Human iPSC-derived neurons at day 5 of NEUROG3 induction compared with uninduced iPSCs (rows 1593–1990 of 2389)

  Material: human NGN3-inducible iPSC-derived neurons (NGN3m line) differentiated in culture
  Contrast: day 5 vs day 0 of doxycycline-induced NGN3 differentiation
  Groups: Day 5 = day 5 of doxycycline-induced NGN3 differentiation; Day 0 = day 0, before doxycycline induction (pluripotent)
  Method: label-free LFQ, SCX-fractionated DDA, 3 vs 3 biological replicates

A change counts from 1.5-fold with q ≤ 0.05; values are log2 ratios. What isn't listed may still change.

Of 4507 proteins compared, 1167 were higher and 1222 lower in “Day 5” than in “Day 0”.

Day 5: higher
  TUFM; +1.0, q=1e-05
  PPP1CB; +1.0, q=1e-05
  ISCA1; +1.0, q=0.0008
  HK1; +1.0, q=7e-05
  ACOT9; +1.0, q=3e-05
  STX8; +1.0, q=0.0009
  ADAM10; +1.0, q=6e-05
  TMEM201; +1.0, q=0.0008
  CMPK1; +1.0, q=6e-05
  SCP2; +1.0, q=4e-05
  CHD2; +1.0, q=0.0004
  DHCR24; +1.0, q=0.0005
  SCRIB; +1.0, q=0.0004
  TUBB2B; +1.0, q=0.002
  CAPN2; +1.0, q=0.0004
  SDHB; +1.0, q=0.0001
  EPN2; +1.0, q=0.002
  PAFAH1B1; +1.0, q=0.0001
  ERP44; +1.0, q=4e-05
  HIRA; +1.0, q=6e-05
  H3BN98 40S ribosomal protein S15a; +1.0, q=0.01
  SMARCA5; +1.0, q=4e-05
  CTNNA1; +1.0, q=1e-05
  NDUFS5; +1.0, q=0.004
  NDUFS8; +1.0, q=0.0004
  SCAF1; +1.0, q=0.0004
  PRDX2; +1.0, q=0.0008
  SCAMP3; +1.0, q=0.0009
  MCM3AP; +1.0, q=0.003
  CTBP1; +1.0, q=6e-05
  ZBTB10; +1.0, q=0.003
  ALDH6A1; +1.0, q=7e-05
  CYCS; +1.0, q=0.0009
  CDK5RAP3; +0.9, q=0.0002
  RHOT1; +0.9, q=0.0002
  RAB10; +0.9, q=0.0007
  RBM12B; +0.9, q=0.0002
  LMNB1; +0.9, q=3e-05
  TBL2; +0.9, q=0.003
  FTL; +0.9, q=0.0004
  VDAC3; +0.9, q=3e-05
  TAMM41; +0.9, q=0.003
  ACAD8; +0.9, q=9e-05
  RAC1; +0.9, q=2e-05
  NUMA1; +0.9, q=2e-05
  NCBP2; +0.9, q=0.005
  MPHOSPH8; +0.9, q=0.0009
  CAMK2G; +0.9, q=0.0002
  CLASP1; +0.9, q=7e-05
  ADD2; +0.9, q=3e-05
  H4C1; +0.9, q=0.0006
  TUBB4B; +0.9, q=0.0002
  RBMX; +0.9, q=0.0003
  ACTB; +0.9, q=0.0001
  NDUFA2; +0.9, q=0.0001
  RAI14; +0.9, q=5e-05
  POGLUT1; +0.9, q=0.001
  VPS41; +0.9, q=0.02
  DCP1A; +0.9, q=0.0007
  KPNA1; +0.9, q=0.0001
  RABL3; +0.9, q=0.004
  HNRNPA1/HNRNPA1L2/HNRNPA1L3; +0.9, q=0.0001
  TUBB; +0.9, q=0.0003
  CHTOP; +0.9, q=0.002
  RTL8C/RTL8B/RTL8A; +0.9, q=0.004
  PRDX4; +0.9, q=0.0002
  CLIP1; +0.9, q=0.0003
  ATP5PF; +0.9, q=5e-05
  CDC42; +0.9, q=0.003
  DNAJB11; +0.9, q=4e-05
  PBRM1; +0.9, q=5e-05
  DLAT; +0.9, q=6e-05
  ZNF326; +0.9, q=5e-05
  CAT; +0.9, q=0.01
  RALGAPB; +0.9, q=0.01
  GBA2; +0.9, q=0.0008
  DIABLO; +0.9, q=0.0002
  KIF3A; +0.9, q=0.01
  MRPL28; +0.9, q=0.0001
  SUCLG2; +0.9, q=8e-05
  BAZ1A; +0.9, q=0.0004
  MT-ATP8; +0.9, q=0.004
  BCAP31; +0.9, q=0.0008
  IMMT; +0.9, q=3e-05
  GPAT4; +0.9, q=0.001
  GSK3B; +0.9, q=8e-05
  HMOX1; +0.9, q=0.0002
  SPRYD4; +0.9, q=5e-05
  NDUFA5; +0.9, q=0.0005
  RAP2C; +0.9, q=0.003
  STX7; +0.9, q=0.0007
  LDAH; +0.9, q=0.002
  EXOC6B; +0.9, q=0.0005
  CASK; +0.9, q=8e-05
  NDUFB3; +0.9, q=0.0007
  RNF113A; +0.9, q=0.0009
  ACSL4; +0.9, q=7e-05
  PPP1CA; +0.9, q=0.0004
  HGS; +0.9, q=0.002
  VPS29; +0.9, q=0.004
  CENPC; +0.9, q=0.001
  RABEP1; +0.9, q=0.0004
  CLU; +0.9, q=0.004
  DCXR; +0.9, q=0.0002
  NES; +0.9, q=7e-05
  SEC63; +0.9, q=4e-05
  DDX39A; +0.9, q=0.0003
  RMDN3; +0.9, q=0.002
  NSDHL; +0.9, q=4e-05
  BORCS7; +0.9, q=0.001
  AIFM1; +0.9, q=7e-05
  TRA2B; +0.9, q=0.0003
  TMX1; +0.9, q=9e-05
  ARHGEF11; +0.9, q=0.004
  PGRMC2; +0.8, q=0.02
  ASMTL; +0.8, q=0.0002
  MVK; +0.8, q=0.0008
  PCYOX1; +0.8, q=0.0007
  DNM2; +0.8, q=0.0002
  ATP5MG; +0.8, q=6e-05
  DMAP1; +0.8, q=0.004
  AFDN; +0.8, q=9e-05
  EPB41; +0.8, q=7e-05
  HNRNPL; +0.8, q=0.0001
  YWHAG; +0.8, q=0.0001
  PYGB; +0.8, q=6e-05
  XRN1; +0.8, q=0.005
  VPS18; +0.8, q=0.001
  PGRMC1; +0.8, q=9e-05
  ECHS1; +0.8, q=0.0001
  TUBA1A/TUBA3D/TUBA3C; +0.8, q=5e-05
  RAB2A; +0.8, q=6e-05
  RALA; +0.8, q=0.0007
  YLPM1; +0.8, q=0.0001
  ME2; +0.8, q=6e-05
  MRPL46; +0.8, q=0.001
  RBM14; +0.8, q=0.0005
  SELENOF; +0.8, q=0.02
  GPD2; +0.8, q=0.0001
  FDXR; +0.8, q=0.0004
  GNG5; +0.8, q=0.001
  SACM1L; +0.8, q=0.002
  OGFR; +0.8, q=0.003
  HADHA; +0.8, q=6e-05
  MRPS30; +0.8, q=0.0002
  LIN28B; +0.8, q=0.0006
  PEX14; +0.8, q=0.0009
  AIP; +0.8, q=0.0006
  HNRNPDL; +0.8, q=0.0001
  GNE; +0.8, q=0.0006
  CDYL; +0.8, q=0.005
  UGGT1; +0.8, q=5e-05
  SAFB; +0.8, q=6e-05
  FGD4; +0.8, q=0.0005
  TMEM43; +0.8, q=0.0003
  MAP4K4; +0.8, q=0.0001
  GLUD1/GLUD2; +0.8, q=9e-05
  NBAS; +0.8, q=0.0007
  DERA; +0.8, q=0.0009
  SENP3; +0.8, q=0.0007
  STRBP; +0.8, q=7e-05
  COX5A; +0.8, q=8e-05
  ATRX; +0.8, q=0.0006
  NXN; +0.8, q=0.001
  ZC2HC1A; +0.8, q=0.0002
  RICTOR; +0.8, q=0.002
  SLC25A13; +0.8, q=0.0001
  PRCP; +0.8, q=0.0009
  ARID3A; +0.8, q=0.0004
  SEPTIN9; +0.8, q=0.0001
  DDX17; +0.8, q=0.0001
  SNRNP40; +0.8, q=0.003
  ACSS3; +0.8, q=0.004
  ARG2; +0.8, q=0.0003
  IDH3B; +0.8, q=0.0009
  DICER1; +0.8, q=0.0005
  AKAP8L; +0.8, q=0.01
  ABCB7; +0.8, q=0.008
  MRPL23; +0.8, q=0.0003
  ABCD3; +0.8, q=0.0007
  MMAB; +0.8, q=0.0002
  PRPF38A; +0.8, q=0.0007
  DLST; +0.8, q=6e-05
  HADHB; +0.8, q=6e-05
  TADA1; +0.8, q=0.003
  RBM22; +0.8, q=0.01
  CAPZA2; +0.8, q=0.0001
  ALG5; +0.8, q=0.0005
  THRAP3; +0.8, q=0.0003
  WARS2; +0.8, q=0.006
  RAB18; +0.8, q=0.0003
  ACTN4; +0.8, q=5e-05
  LRRC57; +0.8, q=0.001
  ANXA6; +0.8, q=7e-05
  PWWP2A; +0.8, q=0.006
  RNPS1; +0.8, q=0.0001
  NDUFA3; +0.8, q=0.002
  ADNP; +0.8, q=0.0001
  AP2S1; +0.8, q=0.0004

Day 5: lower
  ELOA; -0.9, q=0.0001
  RPL27A; -0.9, q=0.0001
  PKN1; -0.9, q=0.0004
  RPS13; -0.9, q=0.001
  TALDO1; -0.9, q=8e-05
  NELFA; -0.9, q=0.0005
  EIF2S2; -0.9, q=0.0003
  GLUL; -0.9, q=0.005
  NLN; -0.9, q=3e-05
  PSPH; -0.9, q=9e-05
  CDK1; -0.9, q=8e-05
  RNF214; -0.9, q=0.001
  GSR; -0.9, q=5e-05
  PTPN13; -0.9, q=0.001
  UBA2; -0.9, q=4e-05
  GTF2F1; -0.9, q=0.0004
  CNBP; -0.9, q=0.03
  CWC27; -0.9, q=0.001
  EIF3B; -0.9, q=5e-05
  NCAPG; -0.9, q=0.0002
  BOD1L1; -0.9, q=0.0004
  PFAS; -0.9, q=3e-05
  ARHGAP1; -0.9, q=5e-05
  STEEP1; -0.9, q=0.002
  ARMC9; -0.9, q=0.001
  NSFL1C; -0.9, q=7e-05
  SUB1; -0.9, q=0.0001
  ARMC6; -0.9, q=0.002
  CAPRIN1; -0.9, q=4e-05
  ENO1; -0.9, q=2e-05
  TXNDC17; -0.9, q=9e-05
  EIF4E; -0.9, q=0.0002
  METTL16; -0.9, q=0.0001
  POU2F1; -0.9, q=0.0003
  POLD2; -0.9, q=0.0006
  ARPC1B; -0.9, q=0.001
  ABCE1; -0.9, q=5e-05
  RPL34; -0.9, q=0.001
  PGD; -0.9, q=2e-05
  PUM1; -0.9, q=0.0003
  USP48; -0.9, q=0.0004
  RFC2; -0.9, q=0.0006
  UBR4; -0.9, q=5e-05
  LARP1; -0.9, q=6e-05
  KIN; -0.9, q=0.0004
  DDX3Y; -0.9, q=0.002
  STAT3; -0.9, q=0.0002
  CACYBP; -0.9, q=3e-05
  PGAM1; -0.9, q=0.0004
  SLC2A1; -0.9, q=0.006
  CMBL; -0.9, q=0.002
  DRG1; -0.9, q=0.0001
  MDN1; -0.9, q=7e-05
  EIF2S3/EIF2S3B; -0.9, q=0.0002
  RPA3; -0.9, q=0.0002
  PDCL3; -0.9, q=0.0005
  RPLP2; -0.9, q=3e-05
  SCAF8; -0.9, q=0.004
  IPO4; -0.9, q=0.0002
  BSG; -0.9, q=0.0003
  EIF3L; -0.9, q=3e-05
  SSRP1; -0.9, q=3e-05
  LYN; -0.9, q=0.01
  STAT1; -0.9, q=8e-05
  HEATR3; -0.9, q=0.0004
  PPIL3; -0.9, q=5e-05
  TTF1; -0.9, q=0.001
  PXN; -0.9, q=0.004
  SINHCAF; -0.9, q=0.005
  CSE1L; -0.9, q=3e-05
  DDX31; -0.9, q=0.04
  IDH1; -0.9, q=0.0002
  RPS9; -0.9, q=0.0002
  SMAD5; -0.9, q=0.01
  LDHB; -0.9, q=2e-05
  MEPCE; -0.9, q=0.0002
  UBE2N; -0.9, q=6e-05
  BTF3L4; -0.9, q=0.0008
  RSU1; -0.9, q=0.003
  SMARCAL1; -0.8, q=0.009
  TXNDC9; -0.8, q=9e-05
  MSH3; -0.8, q=0.0004
  NAE1; -0.8, q=9e-05
  NFATC2IP; -0.8, q=0.001
  SSB; -0.8, q=0.0005
  BOLA2; -0.8, q=0.0004
  ANKZF1; -0.8, q=0.002
  HSP90AB1; -0.8, q=2e-05
  CTDP1; -0.8, q=0.01
  RNF20; -0.8, q=9e-05
  USO1; -0.8, q=7e-05
  CCDC59; -0.8, q=0.001
  PPM1B; -0.8, q=0.01
  RPS18; -0.8, q=0.0004
  UBE2V2; -0.8, q=7e-05
  UMPS; -0.8, q=4e-05
  DNAJC21; -0.8, q=0.001
  SNX8; -0.8, q=0.01
  PPID; -0.8, q=5e-05
  NME1-NME2; -0.8, q=0.0008
  KIFC1; -0.8, q=0.002
  ADISSP; -0.8, q=0.01
  UBL7; -0.8, q=0.0004
  METTL3; -0.8, q=0.0003
  TRIM28; -0.8, q=2e-05
  NMD3; -0.8, q=0.0002
  RBM27; -0.8, q=0.0002
  APEH; -0.8, q=0.0009
  HOMER1; -0.8, q=0.0009
  HAUS4; -0.8, q=0.01
  ZRANB2; -0.8, q=0.0009
  RPS6KA1; -0.8, q=0.0006
  TOMM34; -0.8, q=0.0004
  ELP4; -0.8, q=0.003
  GPN1; -0.8, q=0.003
  CHMP7; -0.8, q=0.0004
  SUGT1; -0.8, q=7e-05
  RPA1; -0.8, q=7e-05
  SETDB1; -0.8, q=0.0006
  CAD; -0.8, q=8e-05
  RPL32; -0.8, q=0.0003
  ATIC; -0.8, q=5e-05
  RPL7L1; -0.8, q=0.0002
  G3BP2; -0.8, q=6e-05
  RPS4X; -0.8, q=0.0001
  OLA1; -0.8, q=5e-05
  RPS3; -0.8, q=0.0001
  ADSL; -0.8, q=0.0009
  DCUN1D5; -0.8, q=0.0002
  RBM12; -0.8, q=6e-05
  NUDT15; -0.8, q=0.01
  GNL2; -0.8, q=0.0002
  PSME1; -0.8, q=0.0001
  DHX57; -0.8, q=0.004
  POLR3D; -0.8, q=0.0005
  NVL; -0.8, q=0.0004
  AAMP; -0.8, q=0.04
  ZBED1; -0.8, q=0.008
  KDM2B; -0.8, q=0.001
  ACBD7; -0.8, q=0.05
  CCDC86; -0.8, q=0.0005
  ANP32A; -0.8, q=0.001
  ENOPH1; -0.8, q=0.0007
  TPT1; -0.8, q=0.0007
  DDX20; -0.8, q=0.0008
  ELP2; -0.8, q=0.003
  EIF3E; -0.8, q=0.0002
  IVNS1ABP; -0.8, q=0.003
  DNAAF5; -0.8, q=0.006
  VASP; -0.8, q=0.0003
  SYPL1; -0.8, q=0.001
  OTUD6B; -0.8, q=0.0007
  STK3; -0.8, q=0.0007
  NLE1; -0.8, q=0.001
  SLC2A3; -0.8, q=0.001
  ANAPC1; -0.8, q=0.003
  OSBPL11; -0.8, q=0.01
  ARMCX2; -0.8, q=0.001
  PYM1; -0.8, q=0.002
  POLR3E; -0.8, q=0.0006
  DRAP1; -0.8, q=0.0003
  UNC45A; -0.8, q=0.0005
  TTC4; -0.8, q=0.002
  STARD4; -0.8, q=0.007
  POLR1G; -0.8, q=0.0002
  GLOD4; -0.8, q=0.0004
  ANAPC7; -0.8, q=0.0008
  ADH5; -0.8, q=5e-05
  DEK; -0.8, q=0.0008
  EIF3M; -0.8, q=5e-05
  TNPO3; -0.8, q=0.001
  PRRC1; -0.8, q=0.004
  GON7; -0.8, q=0.008
  POLR2L; -0.8, q=0.002
  PSMB4; -0.8, q=0.0001
  ATXN10; -0.8, q=0.0002
  RNPEP; -0.8, q=0.001
  RBX1; -0.8, q=0.003
  BAG2; -0.8, q=0.01
  STX4; -0.8, q=0.02
  PSMD5; -0.8, q=0.0002
  IMPDH2; -0.8, q=0.0001
  RPS15A; -0.8, q=0.0002
  RPL17; -0.8, q=8e-05
  BEND3; -0.8, q=0.001
  ORC3; -0.8, q=0.0005
  PGM1; -0.8, q=0.0002
  ACTN1; -0.8, q=9e-05
  SLC16A1; -0.8, q=0.004
  RPP38; -0.8, q=0.006
  TBC1D4; -0.8, q=0.004
  CLNS1A; -0.8, q=0.0009
  RFC3; -0.8, q=0.0003
  CARHSP1; -0.8, q=0.0002
  METTL14; -0.8, q=0.01
  HDGF; -0.8, q=0.0001
  GNPDA1; -0.8, q=0.0001
  DCTD; -0.8, q=0.0007
  BTAF1; -0.8, q=0.002